## Bos taurus APRT, Adenine phosphoribosyltransferase [Q56JW4]

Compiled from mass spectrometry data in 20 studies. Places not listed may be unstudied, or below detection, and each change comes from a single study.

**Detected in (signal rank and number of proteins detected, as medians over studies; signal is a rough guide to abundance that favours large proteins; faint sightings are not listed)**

- submandibular gland; no. 240 of 3100 (1 study)
- liver; no. 170 of 720 (1 study)
- myoblasts; no. 510 of 4800 (1 study)
- endometrial epithelial cells; no. 410 of 1700 (1 study)
- MDBK cells (Bos taurus with Caprine alphaherpesvirus 1); no. 690 of 3100 (1 study)
- granulosa cells; no. 830 of 4100 (1 study)
- rumen wall; no. 320 of 560 (1 study)
- rumen epithelium; no. 740 of 3000 (1 study)
- MDBK cells; no. 780 of 3100 (1 study)
- anterior pituitary; no. 870 of 3800 (1 study)
- milk somatic cells; no. 560 of 1500 (1 study)
- kidney; no. 1200 of 5200 (1 study)
- vitreous humor; no. 610 of 1200 (1 study)
- sperm; no. 890 of 2100 (2 studies, 740 to 1000)
- cumulus cells; no. 1200 of 2100 (1 study)
- testis; no. 2000 of 4400 (1 study)
- arcuate nucleus; no. 2500 of 4300 (1 study)

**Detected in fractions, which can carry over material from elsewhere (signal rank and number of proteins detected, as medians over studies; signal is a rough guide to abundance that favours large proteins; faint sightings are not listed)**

- uterine fluid, extracellular vesicles; no. 330 of 2100 (1 study)
- vitreous humor, extracellular vesicles; no. 280 of 970 (1 study)

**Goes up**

- pregnancy month >7 vs month 1-2 [corpus luteum of German Fleckvieh dairy cows]: 1.7× (n=8)
- heat inactivation after EV depletion vs heat inactivation before EV depletion [small extracellular vesicles isolated by ultracentrifugation from foetal bovine serum]: 1.8× (n=3)

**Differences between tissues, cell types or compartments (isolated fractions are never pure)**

- outer cortex region 1 vs outer cortex region 2 [insoluble fraction of lens cortex fiber cells from bovine lenses]: 2.4× higher (n=4)